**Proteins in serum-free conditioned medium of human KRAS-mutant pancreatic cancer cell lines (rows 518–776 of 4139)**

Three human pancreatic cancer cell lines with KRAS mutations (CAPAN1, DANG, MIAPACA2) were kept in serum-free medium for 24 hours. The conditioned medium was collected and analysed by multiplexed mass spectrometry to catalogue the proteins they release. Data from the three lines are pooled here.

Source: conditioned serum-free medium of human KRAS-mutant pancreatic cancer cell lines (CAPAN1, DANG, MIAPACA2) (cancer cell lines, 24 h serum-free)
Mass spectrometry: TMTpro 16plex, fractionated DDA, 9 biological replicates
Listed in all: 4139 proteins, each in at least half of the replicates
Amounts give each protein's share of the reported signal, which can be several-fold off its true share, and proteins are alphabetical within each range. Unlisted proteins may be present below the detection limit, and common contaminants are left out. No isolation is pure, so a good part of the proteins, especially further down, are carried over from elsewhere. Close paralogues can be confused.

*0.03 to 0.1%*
ATP-binding cassette sub-family F member 1 (ABCF1) [Q8NE71]; Acetyl-CoA acetyltransferase, mitochondrial (ACAT1) [P24752]; Acetyl-CoA acetyltransferase, cytosolic (ACAT2) [Q9BWD1]; Cytoplasmic aconitate hydratase (ACO1) [P21399]; Cytosolic acyl coenzyme A thioester hydrolase (ACOT7) [O00154]; Actin-like protein 6A (ACTL6A) [O96019]; Adenosine kinase (ADK) [P55263]; Activator of 90 kDa heat shock protein ATPase homolog 1 (AHSA1) [O95433]; Adenylate kinase 2, mitochondrial (AK2) [P54819]; Alpha-aminoadipic semialdehyde dehydrogenase (ALDH7A1) [P49419]; 4-trimethylaminobutyraldehyde dehydrogenase (ALDH9A1) [P49189]; Anillin (ANLN) [Q9NQW6]; Acidic leucine-rich nuclear phosphoprotein 32 family member B (ANP32B) [Q92688]; Annexin A5 (ANXA5) [P08758]; Annexin A6 (ANXA6) [P08133]; AP-1 complex subunit gamma-1 (AP1G1) [O43747]; AP-2 complex subunit alpha-1 (AP2A1) [O95782]; AP-2 complex subunit mu (AP2M1) [Q96CW1]; Rho GDP-dissociation inhibitor 1 (ARHGDIA) [P52565]; Actin-related protein 2/3 complex subunit 1B (ARPC1B) [O15143]; Asparagine synthetase [glutamine-hydrolyzing] (ASNS) [P08243]; Argininosuccinate synthase (ASS1) [P00966]; Sodium/potassium-transporting ATPase subunit alpha-1 (ATP1A1) [P05023]; ATP synthase F(1) complex subunit beta, mitochondrial (ATP5F1B) [P06576]; Renin receptor (ATP6AP2) [O75787]; Attractin (ATRN) [O75882]; Ataxin-2-like protein (ATXN2L) [Q8WWM7]; Beta-2-microglobulin (B2M) [P61769].
Bleomycin hydrolase (BLMH) [Q13867]; Mitotic checkpoint protein BUB3 (BUB3) [O43684]; Complement C3 (C3) [P01024]; Caldesmon (CALD1) [Q05682]; Soluble calcium-activated nucleotidase 1 (CANT1) [Q8WVQ1]; Calpain-1 catalytic subunit (CAPN1) [P07384]; F-actin-capping protein subunit alpha-1 (CAPZA1) [P52907]; Cysteine--tRNA ligase, cytoplasmic (CARS1) [P49589]; Cell cycle and apoptosis regulator protein 2 (CCAR2) [Q8N163]; CCN family member 1 (CCN1) [O00622]; Cell division cycle 5-like protein (CDC5L) [Q99459]; Cadherin-5 (CDH5) [P33151]; Protein CDV3 homolog (CDV3) [Q9UKY7]; Clathrin light chain B (CLTB) [P09497]; Clustered mitochondria protein homolog (CLUH) [O75153]; N-acylneuraminate cytidylyltransferase (CMAS) [Q8NFW8]; UMP-CMP kinase (CMPK1) [P30085]; Cochlin (COCH) [O43405]; Collagen alpha-2(IV) chain (COL4A2) [P08572]; Collagen alpha-3(VI) chain (COL6A3) [P12111]; Collagen alpha-1(VII) chain (COL7A1) [Q02388]; Quinone oxidoreductase (CRYZ) [Q08257]; Cold shock domain-containing protein E1 (CSDE1) [O75534]; Cystatin-C (CST3) [P01034]; Pro-cathepsin H (CTSH) [P09668]; Cathepsin L2 (CTSV) [O60911]; Cathepsin Z (CTSZ) [Q9UBR2]; Cullin-1 (CUL1) [Q13616].
Dynactin subunit 1 (DCTN1) [Q14203]; Probable ATP-dependent RNA helicase DDX17 (DDX17) [Q92841]; Spliceosome RNA helicase DDX39B (DDX39B) [Q13838]; ATP-dependent RNA helicase DDX42 (DDX42) [Q86XP3]; Probable ATP-dependent RNA helicase DDX6 (DDX6) [P26196]; Protein DEK (DEK) [P35659]; H/ACA ribonucleoprotein complex subunit DKC1 (DKC1) [O60832]; DnaJ homolog subfamily B member 1 (DNAJB1) [P25685]; DnaJ homolog subfamily C member 8 (DNAJC8) [O75937]; Dynamin-1-like protein (DNM1L) [O00429]; Aspartyl aminopeptidase (DNPEP) [Q9ULA0]; Dipeptidyl peptidase 9 (DPP9) [Q86TI2]; Dihydropyrimidinase-related protein 2 (DPYSL2) [Q16555]; Delta(3,5)-Delta(2,4)-dienoyl-CoA isomerase, mitochondrial (ECH1) [Q13011]; Extracellular matrix protein 1 (ECM1) [Q16610]; Endothelial differentiation-related factor 1 (EDF1) [O60869]; EGF-containing fibulin-like extracellular matrix protein 1 (EFEMP1) [Q12805]; Epidermal growth factor receptor (EGFR) [P00533]; Eukaryotic translation initiation factor 1A, X-chromosomal (EIF1AX) [P47813]; Eukaryotic translation initiation factor 3 subunit D (EIF3D) [O15371]; Eukaryotic translation initiation factor 3 subunit H (EIF3H) [O15372]; Eukaryotic translation initiation factor 4H (EIF4H) [Q15056]; ELAV-like protein 1 (ELAVL1) [Q15717]; Echinoderm microtubule-associated protein-like 4 (EML4) [Q9HC35]; Band 4.1-like protein 2 (EPB41L2) [O43491]; Endoplasmic reticulum aminopeptidase 1 (ERAP1) [Q9NZ08]; Endoplasmic reticulum resident protein 29 (ERP29) [P30040]; Eukaryotic peptide chain release factor subunit 1 (ETF1) [P62495].
Fibrillin-2 (FBN2) [P35556]; Farnesyl pyrophosphate synthase (FDPS) [P14324]; Peptidyl-prolyl cis-trans isomerase FKBP3 (FKBP3) [Q00688]; Follistatin-related protein 1 (FSTL1) [Q12841]; Polypeptide N-acetylgalactosaminyltransferase 2 (GALNT2) [Q10471]; Rab GDP dissociation inhibitor alpha (GDI1) [P31150]; Glutamine--fructose-6-phosphate aminotransferase [isomerizing] 1 (GFPT1) [Q06210]; Glutaredoxin-3 (GLRX3) [O76003]; Glucosamine-6-phosphate deaminase 1 (GNPDA1) [P46926]; N-acetylglucosamine-6-sulfatase (GNS) [P15586]; Golgin subfamily B member 1 (GOLGB1) [Q14789]; Glypican-1 (GPC1) [P35052]; Glutathione reductase, mitochondrial (GSR) [P00390]; Host cell factor 1 (HCFC1) [P51610]; Beta-hexosaminidase subunit alpha (HEXA) [P06865]; High mobility group protein HMG-I/HMG-Y (HMGA1) [P17096]; Heterogeneous nuclear ribonucleoprotein D-like (HNRNPDL) [O14979]; Heterogeneous nuclear ribonucleoprotein F (HNRNPF) [P52597]; Heterogeneous nuclear ribonucleoprotein R (HNRNPR) [O43390]; Hypoxanthine-guanine phosphoribosyltransferase (HPRT1) [P00492]; Serine protease HTRA1 (HTRA1) [Q92743]; Insulin-degrading enzyme (IDE) [P14735]; Insulin-like growth factor-binding protein 3 (IGFBP3) [P17936]; Insulin-like growth factor-binding protein 4 (IGFBP4) [P22692]; Inosine-5'-monophosphate dehydrogenase 2 (IMPDH2) [P12268]; Importin-7 (IPO7) [O95373]; Integrin beta-4 (ITGB4) [P16144]; KH domain-containing, RNA-binding, signal transduction-associated protein 1 (KHDRBS1) [Q07666].
Importin subunit alpha-1 (KPNA2) [P52292]; Laminin subunit beta-3 (LAMB3) [Q13751]; La-related protein 1 (LARP1) [Q6PKG0]; Beta-1,3-N-acetylglucosaminyltransferase lunatic fringe (LFNG) [Q8NES3]; Legumain (LGMN) [Q99538]; Lysosomal acid lipase/cholesteryl ester hydrolase (LIPA) [P38571]; Leucine-rich PPR motif-containing protein, mitochondrial (LRPPRC) [P42704]; Latent-transforming growth factor beta-binding protein 1 (LTBP1) [Q14766]; Latent-transforming growth factor beta-binding protein 2 (LTBP2) [Q14767]; Putative RNA-binding protein Luc7-like 2 (LUC7L2) [Q9Y383]; Methionine--tRNA ligase, cytoplasmic (MARS1) [P56192]; DNA replication licensing factor MCM5 (MCM5) [P33992]; NADP-dependent malic enzyme (ME1) [P48163]; Alpha-1,6-mannosylglycoprotein 6-beta-N-acetylglucosaminyltransferase A (MGAT5) [Q09328]; Myosin-10 (MYH10) [P35580]; Nascent polypeptide-associated complex subunit alpha (NACA) [Q13765]; N-acetylneuraminate-9-phosphate synthase (NANS) [Q9NR45]; Nucleosome assembly protein 1-like 1 (NAP1L1) [P55209]; Nck-associated protein 1 (NCKAP1) [Q9Y2A7]; Nestin (NES) [P48681]; Nidogen-2 (NID2) [Q14112]; Omega-amidase NIT2 (NIT2) [Q9NQR4]; Neurolysin, mitochondrial (NLN) [Q9BYT8]; Neuronal cell adhesion molecule (NRCAM) [Q92823]; Nardilysin (NRDC) [O43847]; Neuropilin-1 (NRP1) [O14786]; NSFL1 cofactor p47 (NSFL1C) [Q9UNZ2]; RNA cytosine C(5)-methyltransferase NSUN2 (NSUN2) [Q08J23].
Cleavage and polyadenylation specificity factor subunit 5 (NUDT21) [O43809]; ADP-sugar pyrophosphatase (NUDT5) [Q9UKK9]; Ubiquitin thioesterase OTUB1 (OTUB1) [Q96FW1]; Polyadenylate-binding protein 4 (PABPC4) [Q13310]; Polyadenylate-binding protein 2 (PABPN1) [Q86U42]; Protein kinase C and casein kinase substrate in neurons protein 2 (PACSIN2) [Q9UNF0]; Serine/threonine-protein kinase PAK 2 (PAK2) [Q13177]; Peptidyl-glycine alpha-amidating monooxygenase (PAM) [P19021]; Protein PBDC1 (PBDC1) [Q9BVG4]; Protein-L-isoaspartate(D-aspartate) O-methyltransferase (PCMT1) [P22061]; PEST proteolytic signal-containing nuclear protein (PCNP) [Q8WW12]; Proprotein convertase subtilisin/kexin type 9 (PCSK9) [Q8NBP7]; Programmed cell death protein 5 (PDCD5) [O14737]; PDZ and LIM domain protein 1 (PDLIM1) [O00151]; PDZ and LIM domain protein 5 (PDLIM5) [Q96HC4]; Prefoldin subunit 2 (PFDN2) [Q9UHV9]; 6-phosphogluconolactonase (PGLS) [O95336]; Phosphopentomutase (PGM2) [Q96G03]; Perilipin-3 (PLIN3) [O60664]; Procollagen-lysine,2-oxoglutarate 5-dioxygenase 2 (PLOD2) [O00469]; Peptidyl-prolyl cis-trans isomerase F, mitochondrial (PPIF) [P30405]; Prolyl endopeptidase (PREP) [P48147]; Proteasome subunit alpha type-5 (PSMA5) [P28066]; Proteasome subunit beta type-1 (PSMB1) [P20618]; Proteasome subunit beta type-3 (PSMB3) [P49720]; Proteasome subunit beta type-4 (PSMB4) [P28070]; Proteasome subunit beta type-7 (PSMB7) [Q99436]; 26S proteasome regulatory subunit 8 (PSMC5) [P62195].
26S proteasome non-ATPase regulatory subunit 12 (PSMD12) [O00232]; 26S proteasome non-ATPase regulatory subunit 14 (PSMD14) [O00487]; 26S proteasome non-ATPase regulatory subunit 6 (PSMD6) [Q15008]; Proteasome activator complex subunit 2 (PSME2) [Q9UL46]; Pentraxin-related protein PTX3 (PTX3) [P26022]; Ras-related protein Rab-7a (RAB7A) [P51149]; RNA-binding protein Raly (RALY) [Q9UKM9]; E3 SUMO-protein ligase RanBP2 (RANBP2) [P49792]; RNA-binding protein 25 (RBM25) [P49756]; Ribonuclease T2 (RNASET2) [O00584]; RNA-binding protein RO60 (RO60) [P10155]; Replication protein A 70 kDa DNA-binding subunit (RPA1) [P27694]; Large ribosomal subunit protein uL11 (RPL12) [P30050]; Large ribosomal subunit protein eL13 (RPL13) [P26373]; Large ribosomal subunit protein eL14 (RPL14) [P50914]; Large ribosomal subunit protein uL22 (RPL17) [P18621]; Large ribosomal subunit protein eL20 (RPL18A) [Q02543]; Large ribosomal subunit protein eL19 (RPL19) [P84098]; Large ribosomal subunit protein uL14 (RPL23) [P62829]; Large ribosomal subunit protein uL23 (RPL23A) [P62750]; Large ribosomal subunit protein eL27 (RPL27) [P61353]; Large ribosomal subunit protein eL28 (RPL28) [P46779]; Large ribosomal subunit protein eL30 (RPL30) [P62888]; Large ribosomal subunit protein eL33 (RPL35A) [P18077]; Small ribosomal subunit protein eS10 (RPS10) [P46783]; Small ribosomal subunit protein eS12 (RPS12) [P25398]; Small ribosomal subunit protein uS8 (RPS15A) [P62244]; Small ribosomal subunit protein eS19 (RPS19) [P39019].
Small ribosomal subunit protein eS25 (RPS25) [P62851]; Small ribosomal subunit protein eS7 (RPS7) [P62081]; Ribonucleoside-diphosphate reductase large subunit (RRM1) [P23921]; RNA-splicing ligase RtcB homolog (RTCB) [Q9Y3I0]; RNA transcription, translation and transport factor protein (RTRAF) [Q9Y224]; Protein S100-A13 (S100A13) [Q99584]; SUMO-activating enzyme subunit 1 (SAE1) [Q9UBE0]; SAP domain-containing ribonucleoprotein (SARNP) [P82979]; Serine--tRNA ligase, cytoplasmic (SARS1) [P49591]; Spliceosome associated factor 3, U4/U6 recycling protein (SART3) [Q15020]; Protein transport protein Sec23A (SEC23A) [Q15436]; Protein transport protein Sec24C (SEC24C) [P53992]; Semaphorin-4B (SEMA4B) [Q9NPR2]; Serpin B9 (SERPINB9) [P50453]; Splicing factor 1 (SF1) [Q15637]; Adapter SH3BGRL (SH3BGRL) [O75368]; Sialate O-acetylesterase (SIAE) [Q9HAT2]; Amino acid transporter heavy chain SLC3A2 (SLC3A2) [P08195]; STE20-like serine/threonine-protein kinase (SLK) [Q9H2G2]; Structural maintenance of chromosomes protein 2 (SMC2) [O95347]; Structural maintenance of chromosomes protein 4 (SMC4) [Q9NTJ3]; Spermine synthase (SMS) [P52788]; U1 small nuclear ribonucleoprotein A (SNRPA) [P09012]; Small nuclear ribonucleoprotein-associated proteins B and B' (SNRPB) [P14678]; Small nuclear ribonucleoprotein Sm D2 (SNRPD2) [P62316]; Small nuclear ribonucleoprotein G (SNRPG) [P62308]; SNW domain-containing protein 1 (SNW1) [Q13573]; Sorbitol dehydrogenase (SORD) [Q00796].
Serglycin (SRGN) [P10124]; Serrate RNA effector molecule homolog (SRRT) [Q9BXP5]; Serine/arginine-rich splicing factor 3 (SRSF3) [P84103]; Suppressor of tumorigenicity 14 protein (ST14) [Q9Y5Y6]; Signal transducer and activator of transcription 1-alpha/beta (STAT1) [P42224]; Signal transducer and activator of transcription 3 (STAT3) [P40763]; Serine-threonine kinase receptor-associated protein (STRAP) [Q9Y3F4]; Transcription elongation factor SPT6 (SUPT6H) [Q7KZ85]; Transcription elongation regulator 1 (TCERG1) [O14776]; Testin (TES) [Q9UGI8]; Protein TFG (TFG) [Q92734]; Tissue factor pathway inhibitor (TFPI) [P10646]; Tight junction protein 2 (TJP2) [Q9UDY2]; 182 kDa tankyrase-1-binding protein (TNKS1BP1) [Q9C0C2]; DNA topoisomerase 2-alpha (TOP2A) [P11388]; TP53-binding protein 1 (TP53BP1) [Q12888]; Tumor protein D54 (TPD52L2) [O43399]; Tropomyosin alpha-4 chain (TPM4) [P67936]; Targeting protein for Xklp2 (TPX2) [Q9ULW0]; Translin (TSN) [Q15631]; Tubulin beta chain (TUBB) [P07437]; Thioredoxin domain-containing protein 5 (TXNDC5) [Q8NBS9]; Splicing factor U2AF 65 kDa subunit (U2AF2) [P26368]; SUMO-activating enzyme subunit 2 (UBA2) [Q9UBT2]; Ubiquitin-associated protein 2-like (UBAP2L) [Q14157]; Ubiquitin-conjugating enzyme E2 N (UBE2N) [P61088]; UDP-glucose 6-dehydrogenase (UGDH) [O60701]; UDP-glucose:glycoprotein glucosyltransferase 1 (UGGT1) [Q9NYU2].
Ubiquitin carboxyl-terminal hydrolase 5 (USP5) [P45974]; Vascular cell adhesion protein 1 (VCAM1) [P19320]; WD repeat and HMG-box DNA-binding protein 1 (WDHD1) [O75717]; 14-3-3 protein beta/alpha (YWHAB) [P31946]; 14-3-3 protein eta (YWHAH) [Q04917]; Zinc finger CCCH domain-containing protein 15 (ZC3H15) [Q8WU90]; Zinc finger CCCH domain-containing protein 18 (ZC3H18) [Q86VM9].